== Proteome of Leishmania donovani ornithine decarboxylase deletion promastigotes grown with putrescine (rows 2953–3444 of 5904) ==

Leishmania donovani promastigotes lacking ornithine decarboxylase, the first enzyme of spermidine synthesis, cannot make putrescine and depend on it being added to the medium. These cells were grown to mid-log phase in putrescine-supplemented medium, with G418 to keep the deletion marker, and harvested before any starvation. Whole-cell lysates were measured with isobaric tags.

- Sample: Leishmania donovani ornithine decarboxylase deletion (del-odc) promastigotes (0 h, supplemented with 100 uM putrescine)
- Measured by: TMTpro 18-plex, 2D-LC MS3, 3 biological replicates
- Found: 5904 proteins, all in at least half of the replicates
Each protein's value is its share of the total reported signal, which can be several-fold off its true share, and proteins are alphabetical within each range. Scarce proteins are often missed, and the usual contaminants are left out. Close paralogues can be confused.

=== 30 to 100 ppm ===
gene name	protein
LDBPK_010080	Band 7 domain-containing protein
LDBPK_010110	Glutaredoxin-like protein
LDBPK_020350	Putative tRNA (cytidine(32)/guanosine(34)-2'-O)-methyltransferase
LDBPK_020500	Uncharacterized protein
LDBPK_030510	Uncharacterized protein
LDBPK_040550	Tyrosine phosphatase, putative
LDBPK_044290	TPT domain-containing protein
LDBPK_050130	Protein kinase, putative
LDBPK_050560	Uncharacterized protein
LDBPK_051200	Protein phosphatase type 1 regulator-like protein
LDBPK_060050	PUM-HD domain-containing protein
LDBPK_060700	NADH dehydrogenase [ubiquinone] 1 beta subcomplex subunit 7
LDBPK_060870	Exosome-associated protein 3
LDBPK_061020	Guanine nucleotide-binding protein subunit beta-like protein
LDBPK_061130	Uncharacterized protein
LDBPK_070020	Isy1-like splicing family, putative
LDBPK_070160	Uncharacterized protein
LDBPK_070690	Uncharacterized protein
LDBPK_070750	Qa-SNARE protein, putative
LDBPK_080820	SET domain-containing protein
LDBPK_090690	Palmitoyltransferase
LDBPK_091160	Uncharacterized protein
LDBPK_091220	Uncharacterized protein
LDBPK_091310	protein-tyrosine-phosphatase
LDBPK_091420	Uncharacterized protein
LDBPK_091500	Ubiquinone biosynthesis protein COQ4 homolog, mitochondrial
LDBPK_091590	Uncharacterized protein
LDBPK_100090	Probable cytosolic iron-sulfur protein assembly protein CIAO1 homolog
LDBPK_100480	Uncharacterized protein
LDBPK_110040	ATP-binding cassette protein subfamily H, member 1, putative
LDBPK_110060	Protein kinase, putative
LDBPK_110090	Uncharacterized protein
LDBPK_110660	Uncharacterized protein
LDBPK_111010	Inositol-1,4,5-trisphosphate (IP3) 5-phosphatase, putative
LDBPK_120065	Mcl1_mid domain-containing protein
LDBPK_120640	Uncharacterized protein
LDBPK_120910	CNH domain-containing protein
LDBPK_130470	Uncharacterized protein
LDBPK_130580	PSP1 C-terminal domain-containing protein
LDBPK_130700	Uncharacterized protein
LDBPK_131500	Programmed cell death 6 protein-like protein
LDBPK_141180	Kinesin K39, putative
LDBPK_150300	Uncharacterized protein
LDBPK_151470	Mismatch repair protein MSH3, putative
LDBPK_161150	Polyketide_cyc domain-containing protein
LDBPK_170400	Dus domain-containing protein
LDBPK_170720	Alpha/beta hydrolase family protein
LDBPK_170950	Uncharacterized protein
LDBPK_181080	Vacuolar protein sorting complex subunit, putative
LDBPK_181150	Hypothetical_protein_conserved
LDBPK_190770	SNARE protein, putative
LDBPK_191200	PINc domain-containing protein
LDBPK_200130	Uncharacterized protein
LDBPK_200780	Protein kinase, putative
LDBPK_210040	Ring-box protein 1, putative
LDBPK_211050	Uncharacterized protein
LDBPK_211260	Dynein arm light chain, putative
LDBPK_211380	Uncharacterized protein
LDBPK_211870	Serine/threonine-protein kinase, putative
LDBPK_220160	Uncharacterized protein
LDBPK_221050	Uncharacterized protein
LDBPK_221150	Uncharacterized protein
LDBPK_221480	Poly(A)-specific ribonuclease
LDBPK_230680	tRNA-binding domain-containing protein
LDBPK_230800	Exocyst complex component Sec10
LDBPK_231020	Uncharacterized protein
LDBPK_240070	J domain-containing protein
LDBPK_240760	Uncharacterized protein
LDBPK_241340	Uncharacterized protein
LDBPK_241650	UBA domain-containing protein
LDBPK_241890	Short chain dehydrogenase/reductase, putative
LDBPK_242000	Uncharacterized protein
LDBPK_250060	Vesicle transport protein
LDBPK_250260	Dynein light chain
LDBPK_251060	Dehydrogenase-like protein
LDBPK_251090	Frataxin-like protein, mitochondrial
LDBPK_251180	Knr4/Smi1-like domain-containing protein
LDBPK_251330	PRP38 family, putative
LDBPK_251740	Rev7, putative
LDBPK_252080	NPHP4 Ig-like domain-containing protein
LDBPK_252550	Tagatose-6-phosphate kinase-like protein
LDBPK_260010	Lsm7p protein, putative
LDBPK_260480	DNA polymerase sigma-like protein
LDBPK_260520	Galactofuranosyltransferase lpg1-like protein
LDBPK_261090	TROVE domain-containing protein
LDBPK_261770	Uncharacterized protein
LDBPK_262210	Uncharacterized protein
LDBPK_262270	Syntaxin binding protein 1, putative
LDBPK_262540	Protein kinase, putative
LDBPK_270030	Queuine tRNA-ribosyltransferase accessory subunit 2
LDBPK_270210	Uncharacterized protein
LDBPK_270970	Uncharacterized protein
LDBPK_271110	Uncharacterized protein
LDBPK_271170	Ubiquitin carboxyl-terminal hydrolase
LDBPK_280120	DNA-direcetd RNA polymerase II, subunit 9, putative
LDBPK_280990	Uncharacterized protein
LDBPK_281010	Uncharacterized protein
LDBPK_281430	4-hydroxybenzoate polyprenyltransferase, mitochondrial
LDBPK_282270	Cullin 2, putative
LDBPK_282500	CactinC_cactus domain-containing protein
LDBPK_282550	DNA replication licensing factor MCM6
LDBPK_283230	Uncharacterized protein
LDBPK_290100	WD domain, G-beta repeat family protein
LDBPK_290390	C2 domain-containing protein
LDBPK_290720	NADH-ubiquinone oxidoreductase complex I subunit, putative
LDBPK_292130	Pentatricopeptide repeat domain family protein
LDBPK_300020	Peptidyl-prolyl cis-trans isomerase
LDBPK_300240	Uncharacterized protein
LDBPK_300930	Amastin-like surface protein-like protein
LDBPK_300970	HECT-type E3 ubiquitin transferase
LDBPK_300980	Uncharacterized protein
LDBPK_301110	Mitochondrial carrier protein-like protein
LDBPK_301160	DREV methyltransferase, putative
LDBPK_301270	Small nuclear ribonucleoprotein E
LDBPK_301530	PseudoU_synth_2 domain-containing protein
LDBPK_301790	DNAJ domain protein, putative
LDBPK_301910	Succinyl-coa:3-ketoacid-coenzyme a transferase-like protein
LDBPK_301920	Succinyl-coa:3-ketoacid-coenzyme a transferase-like protein
LDBPK_303060	Uncharacterized protein
LDBPK_303680	Uncharacterized protein
LDBPK_310800	BAR domain-containing protein
LDBPK_311590	Hypothetical_protein_conserved
LDBPK_311620	Uncharacterized protein
LDBPK_312850	Kinetoplast-associated protein-like protein
LDBPK_313220	J domain-containing protein
LDBPK_320610	Uncharacterized protein
LDBPK_321800	DNA polymerase alpha subunit B
LDBPK_322190	ABC transporter-like protein
LDBPK_322470	C-14 sterol reductase, putative
LDBPK_322640	Uncharacterized protein
LDBPK_323380	Mitochondrial RNA binding protein, putative
LDBPK_323540	Uncharacterized protein
LDBPK_323680	Uncharacterized protein
LDBPK_323900	tRNA(Phe) 7-((3-amino-3-carboxypropyl)-4-demethylwyosine(37)-N(4))-methyltransferase
LDBPK_323920	Kinetoplast-associated protein p18-2, putative
LDBPK_330420	DNA mismatch repair protein, putative
LDBPK_330710	Uncharacterized protein
LDBPK_331390	Expression-site associated gene (ESAG3), putative
LDBPK_332510	Golgi reassembly stacking protein (GRASP homologue), putative
LDBPK_332600	Uncharacterized protein
LDBPK_333270	Uncharacterized protein
LDBPK_340290	Pyr_redox_2 domain-containing protein
LDBPK_340300	Calpain-like cysteine peptidase, putative
LDBPK_340770	Protein phosphatase
LDBPK_340900	Serine/threonine-protein phosphatase
LDBPK_341250	Uncharacterized protein
LDBPK_342740	Uncharacterized protein
LDBPK_344160	Serine/threonine-protein kinase TOR
LDBPK_350160	Tc-38 domain-containing protein
LDBPK_350300	FAM13A-like domain-containing protein
LDBPK_350420	Sperm-tail PG-rich repeat family protein
LDBPK_350730	Uncharacterized protein
LDBPK_351300	Uncharacterized protein
LDBPK_351940	Uncharacterized protein
LDBPK_352390	Ribonuclease, putative
LDBPK_353000	PPR repeat family protein
LDBPK_353540	Uncharacterized protein
LDBPK_353760	Uncharacterized protein
LDBPK_354070	Bem46-like serine peptidase
LDBPK_354410	Uncharacterized protein
LDBPK_361630	Uncharacterized protein
LDBPK_361870	Exoribonuclease 2, putative
LDBPK_362500	Uncharacterized protein
LDBPK_362570	FYVE-type domain-containing protein
LDBPK_362630	Guanine nucleotide-binding protein subunit beta-like protein
LDBPK_364500	PH domain-containing protein
LDBPK_364820	Uncharacterized protein
LDBPK_364840	t-SNARE coiled-coil homology domain-containing protein
LDBPK_364890	VPS9 domain-containing protein
LDBPK_364910	Cytochrome b5 1, putative
LDBPK_365080	Uncharacterized protein
LDBPK_365400	Vacuolar protein sorting-associated protein 28 homolog
LDBPK_365820	Uncharacterized protein
LDBPK_365920	RNA helicase, putative
LDBPK_366010	RAB3GAP2_N domain-containing protein
LDBPK_366200	A distinct subfamily of CDD/CDA-like deaminases protein
LDBPK_366240	WW domain-containing protein
LDBPK_366440	Sucrase/ferredoxin-like, putative
LDBPK_366760	Mitogen-activated protein kinase
LDBPK_366830	Uncharacterized protein
LDBPK_366990	Uncharacterized protein
LDBPK_367000	Uncharacterized protein

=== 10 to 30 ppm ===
gene	description
CGC21_25510	Deoxyhypusine synthase family protein
EXTRA_0001	[Neomycin] Phosphotransferase sequence from SR translation [1-795]
KATNA1	Katanin p60 ATPase-containing subunit A1
LDBPK_010060	Uncharacterized protein
LDBPK_010210	Uncharacterized protein
LDBPK_010270	Thioredoxin
LDBPK_020170	Phosphoglycan beta 1,3 galactosyltransferase
LDBPK_020220	Uncharacterized protein
LDBPK_020250	Uncharacterized protein
LDBPK_020390	Uncharacterized protein
LDBPK_030090	Cytochrome c oxidase assembly protein, putative
LDBPK_030200	Protein kinase, putative
LDBPK_030450	Integral membrane protein
LDBPK_030650	Uncharacterized protein
LDBPK_030740	Uncharacterized protein
LDBPK_040280	ADH_N domain-containing protein
LDBPK_040800	Uncharacterized protein
LDBPK_040920	Uncharacterized protein
LDBPK_044270	Uncharacterized protein
LDBPK_050410	Tetratricopeptide repeat family protein
LDBPK_050540	Sm domain-containing protein
LDBPK_050730	Enkurin domain-containing protein
LDBPK_050860	Uncharacterized protein
LDBPK_051130	Uncharacterized protein
LDBPK_060550	Uncharacterized protein
LDBPK_060690	Uncharacterized protein
LDBPK_070120	Uncharacterized protein
LDBPK_070420	Homoserine dehydrogenase
LDBPK_080120	Uncharacterized protein
LDBPK_080160	PIG-H domain-containing protein
LDBPK_080250	RIBOSOMAL_L9 domain-containing protein
LDBPK_081080	Uncharacterized protein
LDBPK_090340	Uncharacterized protein
LDBPK_090390	Ubiqitin hydrolase, putative
LDBPK_090480	RING-type domain-containing protein
LDBPK_090540	Phospholipid/glycerol acyltransferase domain-containing protein
LDBPK_090870	AAA domain-containing protein
LDBPK_090940	Phospholipid transporting ATPase-like protein, putative
LDBPK_091230	Uncharacterized protein
LDBPK_091290	Uncharacterized protein
LDBPK_091350	Kelch motif family protein
LDBPK_091620	Uncharacterized protein
LDBPK_110270	NADH-cytochrome b5 reductase-like protein
LDBPK_111120	Uncharacterized protein
LDBPK_111170	60Kd inner membrane protein, putative
LDBPK_111200	S-phase kinase-associated protein, putative
LDBPK_111340	Uncharacterized protein
LDBPK_120020	PITH domain-containing protein
LDBPK_120470	WW domain-containing protein
LDBPK_120480	V-type proton ATPase subunit F
LDBPK_130220	Small Rab GTP binding protein, putative
LDBPK_130720	Uncharacterized protein
LDBPK_130910	Cryptococcal mannosyltransferase 1 family protein
LDBPK_130970	Uncharacterized protein
LDBPK_130980	Uncharacterized protein
LDBPK_131180	GPN-loop GTPase
LDBPK_140080	Uncharacterized protein
LDBPK_140880	DUF4201 domain-containing protein
LDBPK_141010	Ribosomal_L16 domain-containing protein
LDBPK_141100	DUF202 domain-containing protein
LDBPK_141330	Uncharacterized protein
LDBPK_141560	Mitochondrial pyruvate carrier
LDBPK_150580	Uncharacterized protein
LDBPK_151090	SKIP_SNW domain-containing protein
LDBPK_151160	Uncharacterized protein
LDBPK_151180	Protein kinase, putative
LDBPK_151440	Uncharacterized protein
LDBPK_151520	Uncharacterized protein
LDBPK_151630	Protein kinase, putative
LDBPK_160200	Uncharacterized protein
LDBPK_160300	Proteasome 26S non-ATPase subunit 9, putative
LDBPK_160460	Uncharacterized protein
LDBPK_160520	Uncharacterized protein
LDBPK_160980	Uncharacterized protein
LDBPK_160990	Uncharacterized protein
LDBPK_161110	Uncharacterized protein
LDBPK_161250	Cyclophilin, putative
LDBPK_161440	Uncharacterized protein
LDBPK_161490	Dynein regulatory complex protein 10
LDBPK_161730	Nop domain-containing protein
LDBPK_170700	ACB domain-containing protein
LDBPK_170750	GRAM domain-containing protein
LDBPK_171400	Uncharacterized protein
LDBPK_171590	Uncharacterized protein
LDBPK_180140	CNNM transmembrane domain-containing protein
LDBPK_180660	PA26 p53-induced protein (Sestrin) family protein
LDBPK_180770	PDZ domain-containing protein
LDBPK_180850	Uncharacterized protein
LDBPK_180880	PPIase cyclophilin-type domain-containing protein
LDBPK_181460	NADH:ubiquinone oxidoreductase 78 Kd subunit-like protein
LDBPK_181550	Uncharacterized protein
LDBPK_191110	Ankyrin repeats (3 copies) family protein
LDBPK_191430	TATA box-binding protein-like 1
LDBPK_191480	Mitogen-activated protein kinase
LDBPK_191600	ELMO domain-containing protein
LDBPK_200070	BRCA-2_OB1 domain-containing protein
LDBPK_200170	DUF1736 domain-containing protein
LDBPK_200600	Uncharacterized protein
LDBPK_200650	Uncharacterized protein
LDBPK_201540	Uncharacterized protein
LDBPK_201580	Cell division cycle protein-like protein
LDBPK_201720	Aminoacylase, putative
LDBPK_210090	Uncharacterized protein
LDBPK_210170	Calpain, putative
LDBPK_210760	Dual specificity protein phosphatase, putative
LDBPK_210870	Ras-related protein Rab-21
LDBPK_210930	Uncharacterized protein
LDBPK_210940	DUF4833 domain-containing protein
LDBPK_211090	Uncharacterized protein
LDBPK_211900	PEROXIDASE_4 domain-containing protein
LDBPK_211990	Calcineurin B subunit, putative
LDBPK_212120	SET domain-containing protein
LDBPK_220190	Carnitine palmitoyltransferase-like protein
LDBPK_220780	Kinesin, putative
LDBPK_220980	Uncharacterized protein
LDBPK_221040	Uncharacterized protein
LDBPK_221170	Flagellar attachment zone protein 1 conserved domain-containing protein
LDBPK_230830	Uncharacterized protein
LDBPK_231780	RING-type domain-containing protein
LDBPK_240470	Ubiquitin-activating enzyme, putative
LDBPK_240600	Uncharacterized protein
LDBPK_241120	Pre-mRNA splicing factor, putative
LDBPK_241360	Uncharacterized protein
LDBPK_241760	SET domain-containing protein
LDBPK_242010	Uncharacterized protein
LDBPK_242080	PCIF1_WW domain-containing protein
LDBPK_242120	Uncharacterized protein
LDBPK_250430	Uncharacterized protein
LDBPK_250850	Prefoldin subunit 4
LDBPK_250900	Non-specific serine/threonine protein kinase
LDBPK_250930	Uncharacterized protein
LDBPK_251020	Complex1_LYR_dom domain-containing protein
LDBPK_251250	Uncharacterized protein
LDBPK_251440	SURP motif domain-containing protein
LDBPK_251610	Uncharacterized protein
LDBPK_251620	Protein kinase, putative
LDBPK_251710	Uncharacterized protein
LDBPK_252030	Kinesin, putative
LDBPK_260230	Uncharacterized protein
LDBPK_260240	Uncharacterized protein
LDBPK_260300	6-phosphofructo-2-kinase/fructose-2,6-biphospha ta se1-like protein
LDBPK_260360	TPR repeat/Tetratricopeptide repeat, putative
LDBPK_260380	RNA editing 3' terminal uridylyl transferase 2
LDBPK_260560	Spliced leader RNA PSE-promoter transcription factor, putative
LDBPK_261500	AB hydrolase-1 domain-containing protein
LDBPK_261820	Uncharacterized protein
LDBPK_261980	Uncharacterized protein
LDBPK_262040	Uncharacterized protein
LDBPK_262200	Uncharacterized protein
LDBPK_270070	Uncharacterized protein
LDBPK_270160	SET domain-containing protein
LDBPK_270960	Uncharacterized protein
LDBPK_271020	Uncharacterized protein
LDBPK_271270	Uncharacterized protein
LDBPK_271860	Protein kinase-like protein
LDBPK_272210	Acyl-CoA oxidase, putative
LDBPK_272410	Protein kinase, putative
LDBPK_280250	Propionyl-coa carboxylase beta chain, putative
LDBPK_280320	Uncharacterized protein
LDBPK_280870	DNA-directed RNA polymerases I, II, and III subunit RPABC3
LDBPK_281360	BILBO1 N-terminal domain-containing protein
LDBPK_281980	Uncharacterized protein
LDBPK_282110	Uncharacterized protein
LDBPK_282250	Glycerophosphoryl diester phosphodiesterase, putative
LDBPK_282520	Uncharacterized protein
LDBPK_290300	Uncharacterized protein
LDBPK_290730	Uncharacterized protein
LDBPK_290740	Uncharacterized protein
LDBPK_290820	Uncharacterized protein
LDBPK_290830	Uncharacterized protein
LDBPK_290990	Signal peptide peptidase, putative
LDBPK_291100	PKS_ER domain-containing protein
LDBPK_292160	Uncharacterized protein
LDBPK_292390	PlsC domain-containing protein
LDBPK_292670	Uncharacterized protein
LDBPK_292760	Cnd3 domain-containing protein
LDBPK_300010	AB hydrolase-1 domain-containing protein
LDBPK_300060	Hypothetical_protein_conserved
LDBPK_300280	LIM zinc-binding domain-containing protein
LDBPK_300520	Uncharacterized protein
LDBPK_300530	Uncharacterized protein
LDBPK_300670	Uncharacterized protein
LDBPK_300740	CDC16, putative
LDBPK_301460	Guanine nucleotide-binding protein subunit beta-like protein
LDBPK_301890	Uncharacterized protein
LDBPK_302040	Calpain-like cysteine peptidase, putative
LDBPK_302110	Uncharacterized protein
LDBPK_302370	Zinc-finger protein, conserved
LDBPK_302420	Pre-mRNA cleavage complex II Clp1-like protein
LDBPK_302610	Uncharacterized protein
LDBPK_302630	Uncharacterized protein
LDBPK_302780	Superoxide dismutase, putative
LDBPK_303140	Uncharacterized protein
LDBPK_310250	Bifunctional lysine-specific demethylase and histidyl-hydroxylase
LDBPK_311120	GOLD domain-containing protein
LDBPK_311270	Uncharacterized protein
LDBPK_311340	PPM-type phosphatase domain-containing protein
LDBPK_311390	SPRY domain-containing protein
LDBPK_311460	Pentamidine resistance protein 1
LDBPK_311520	Uncharacterized protein
LDBPK_311760	Uncharacterized protein
LDBPK_312780	3'-5' exonuclease family protein
LDBPK_312820	GOLD domain-containing protein
LDBPK_320070	Qa-SNARE protein
LDBPK_320530	Uncharacterized protein
LDBPK_320980	Uncharacterized protein
LDBPK_321850	Phosphatidylethanolamine-binding protein, putative
LDBPK_322490	Uncharacterized protein
LDBPK_322500	Aquaporin-like protein
LDBPK_322580	SAM_MT_RSMB_NOP domain-containing protein
LDBPK_322690	AMP deaminase, putative
LDBPK_322890	SEC7 domain-containing protein
LDBPK_323130	Tubulin-specific chaperone A
LDBPK_323530	Uncharacterized protein
LDBPK_323610	Dopey_N domain-containing protein
LDBPK_323670	RNA-binding, protein, putative
LDBPK_323940	Cyclin-dependent kinases regulatory subunit
LDBPK_323960	SHQ1 domain-containing protein
LDBPK_324060	Uncharacterized protein
LDBPK_324110	Uncharacterized protein
LDBPK_330070	Uncharacterized protein
LDBPK_330080	Uncharacterized protein
LDBPK_330200	Uncharacterized protein
LDBPK_330460	Uncharacterized protein
LDBPK_330780	Guanine nucleotide-binding protein subunit beta-like protein
LDBPK_330840	FCP1 homology domain-containing protein
LDBPK_330950	Uncharacterized protein
LDBPK_331060	Calcium-transporting ATPase, putative
LDBPK_331220	Uncharacterized protein
LDBPK_331240	33 kDa inner dynein arm light chain, axonemal, putative
LDBPK_331250	Uncharacterized protein
LDBPK_331570	Uncharacterized protein
LDBPK_331630	Elongation factor 1-gamma, putative
LDBPK_331990	Uncharacterized protein
LDBPK_332090	RNA editing complex protein MP46
LDBPK_332180	Uncharacterized protein
LDBPK_332690	Unc104-like kinesin, putative
LDBPK_333010	Uncharacterized protein
LDBPK_333030	Uncharacterized protein
LDBPK_333100	Uncharacterized protein
LDBPK_333310	Uncharacterized protein
LDBPK_340030	Protein kinase, putative
LDBPK_340980	Uncharacterized protein
LDBPK_341200	Calponin-homology (CH) domain-containing protein
LDBPK_341460	LisH domain-containing protein
LDBPK_341890	Uncharacterized protein
LDBPK_342150	Uncharacterized protein
LDBPK_342160	Centrin, putative
LDBPK_342390	Uncharacterized protein
LDBPK_342500	NADPH-cytochrome p450 reductase-like protein
LDBPK_342510	Guanine nucleotide-binding protein subunit beta-like protein
LDBPK_342580	Methyltransferase-like protein
LDBPK_342590	Uncharacterized protein
LDBPK_342720	Uncharacterized protein
LDBPK_342980	Uncharacterized protein
LDBPK_343740	Expression site-associated protein 5 (ESAG5), putative
LDBPK_350180	Uncharacterized protein
LDBPK_350250	Uncharacterized protein
LDBPK_350290	Uncharacterized protein
LDBPK_350980	Cupin-like domain family protein
LDBPK_351460	Uncharacterized protein
LDBPK_351960	UBX domain-containing protein
LDBPK_351970	Uncharacterized protein
LDBPK_352010	Uncharacterized protein
LDBPK_352030	Ankyrin repeat protein, putative
LDBPK_352220	Uncharacterized protein
LDBPK_352540	Uncharacterized protein
LDBPK_352960	Uncharacterized protein
LDBPK_352990	Leucine carboxyl methyltransferase 2
LDBPK_353370	Transport protein particle (TRAPP) subunit, putative
LDBPK_353430	Cap-specific mRNA (nucleoside-2'-O-)-methyltransferase
LDBPK_353910	Nucleoside diphosphate kinase, putative
LDBPK_353970	Uncharacterized protein
LDBPK_355020	Uncharacterized protein
LDBPK_360060	L-ribulokinase, putative
LDBPK_360330	ESCRT-II complex subunit family protein
LDBPK_360360	Ribonuclease
LDBPK_360520	Uncharacterized protein
LDBPK_360570	Small nuclear ribonucleaoprotein, putative
LDBPK_360900	Uncharacterized protein
LDBPK_360930	DEAH-box RNA helicase, putative
LDBPK_361480	RanBP2-type domain-containing protein
LDBPK_361770	Mitochondrial inner membrane protease ATP23
LDBPK_361810	Component of oligomeric Golgi complex 3
LDBPK_361840	Aldehyde dehydrogenase, putative
LDBPK_362330	Uncharacterized protein
LDBPK_362440	Uncharacterized protein
LDBPK_362590	Uncharacterized protein
LDBPK_362600	Acid phosphatase, putative
LDBPK_362960	Uncharacterized protein
LDBPK_363120	Uncharacterized protein
LDBPK_363420	Uncharacterized protein
LDBPK_363900	CLP1_P domain-containing protein
LDBPK_364280	IQ calmodulin-binding motif family protein
LDBPK_364550	Uncharacterized protein
LDBPK_364900	Uncharacterized protein
LDBPK_365000	Uncharacterized protein
LDBPK_365040	PPR_long domain-containing protein
LDBPK_365470	Glycosyl hydrolase, putative
LDBPK_365790	Uncharacterized protein
LDBPK_366270	Uncharacterized protein
LDBPK_366300	Component of oligomeric Golgi complex 2
LDBPK_366370	Centrin, putative
LDBPK_366450	Uncharacterized protein
LDBPK_366630	CAF1 ribonuclease family protein
LDBPK_366850	Similarity to endo-1-like protein
LDBPK_366880	Uncharacterized protein
LDBPK_366970	Cap-specific mRNA (nucleoside-2'-O-)-methyltransferase 1
LDBPK_366980	Cytochrome b5 heme-binding domain-containing protein
LSM4	U6 snRNA-associated Sm-like protein LSm4